Polar metabolites and lysophospholipids in human breast milk (positive-mode LC-MS)

Breast milk was collected at home by lactating women in a rural New Hampshire pregnancy cohort, 3.7 to 12 weeks after delivery, and stored frozen. Whole milk was extracted by protein precipitation with acetonitrile and analysed by reversed-phase Orbitrap LC-MS in positive ion mode. The cohort was assembled to study how maternal exposure to perfluoroalkyl substances (PFAS) relates to milk composition; this page treats all samples together as a description of milk.

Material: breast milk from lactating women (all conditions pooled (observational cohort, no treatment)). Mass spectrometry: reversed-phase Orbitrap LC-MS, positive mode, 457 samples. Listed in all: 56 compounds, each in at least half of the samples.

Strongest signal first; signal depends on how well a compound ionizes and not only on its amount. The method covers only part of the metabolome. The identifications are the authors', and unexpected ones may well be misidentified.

- Glycerophosphocholine
- Lactose or Trehalose
- Phosphocholine
- LPE 18:0
- CAR 2:0
- Creatinine
- CAR 4:0
- Leucine or Isoleucine
- Pantothenic acid
- Glutamine
- LPC 16:0
- Phenylalanine
- N-Acetylserine
- Carnitine
- LPC 18:0
- Pyroglutamic acid
- CAR 3:0
- Caffeine
- LPE 20:1
- Nicotinamide
- CAR 6:0
- N-Methylglutamic acid
- Threonine
- Hippuric acid
- Raffinose
- LPE 20:3
- Thiamine
- Epinephrine
- Spermidine
- Kynurenine
- Cytosine
- Citrulline
- Methylhistidine
- LPC 14:0
- Biliverdin
- CAR 16:0
- 4-Pyridoxic acid
- Phosphocreatine
- Acetyllysine
- Cytidine
- Retinol
- LPC O-16:1
- Ribose 5-phosphate
- CMP
- Phosphoethanolamine
- Bilirubin
- Aldosterone
- Uridine
- Melatonin
- Indoxyl sulfate
- Lanosterol
- UMP
- Homocysteine
- Ascorbic acid
- S-Adenosylmethionine
- Biotin

Glycerophosphocholine leads, followed by lactose (not distinguished from trehalose) and phosphocholine, matching milk's role as a major choline and sugar source for the infant. Short-chain acylcarnitines, free carnitine and lysophospholipids such as LPE 18:0 and LPC 16:0 are also prominent. Caffeine most likely comes from the mothers' diet.